Title: Staphylococcus aureus SAOUHSC_00356 (PepSY domain-containing protein)

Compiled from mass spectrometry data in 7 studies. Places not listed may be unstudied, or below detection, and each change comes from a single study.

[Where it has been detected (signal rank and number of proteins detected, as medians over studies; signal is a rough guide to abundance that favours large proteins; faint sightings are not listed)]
* cultured cells  rank 630 of 1500 (6 studies, 84 to 790)

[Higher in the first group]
* A549 cell infection environment vs TSB medium, in ciprofloxacin-resistant Staphylococcus aureus (strain NCTC 8325 background): 4.1× (n=3)

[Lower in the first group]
* pknB deletion vs wild type, in Staphylococcus aureus cultures exposed to acidic DMEM: 1.6× (n=4)
* ciprofloxacin-resistant vs ciprofloxacin-sensitive strain, both in TSB medium, in ciprofloxacin-resistant Staphylococcus aureus (strain NCTC 8325 background) vs ciprofloxacin-sensitive Staphylococcus aureus (strain NCTC 8325 background): 2.3× (n=3)
* monensin-resistant mutant 1 vs susceptible parent strain, in Staphylococcus aureus USA300 JE2 strains grown in Mueller-Hinton broth: 1.4× (n=2)
* monensin-resistant mutant 2 vs susceptible parent strain, in Staphylococcus aureus USA300 JE2 strains grown in Mueller-Hinton broth: 12× (n=2)
* monensin-resistant mutant 3 vs susceptible parent strain, in Staphylococcus aureus USA300 JE2 strains grown in Mueller-Hinton broth: 1.5× (n=2)
* monensin-resistant mutant 4 vs susceptible parent strain, in Staphylococcus aureus USA300 JE2 strains grown in Mueller-Hinton broth: 16× (n=2)
* 3.13 µM I16 vs DMSO, exponential phase, in Staphylococcus aureus NCTC 8325 cultures in exponential growth phase: 2.2× (n=3)
* 0.39 µM I16 vs DMSO, stationary phase, in Staphylococcus aureus NCTC 8325 cultures in stationary growth phase: 1.8× (n=3)
* 3.13 µM I16 vs DMSO, stationary phase, in Staphylococcus aureus NCTC 8325 cultures in stationary growth phase: 3.9× (n=3)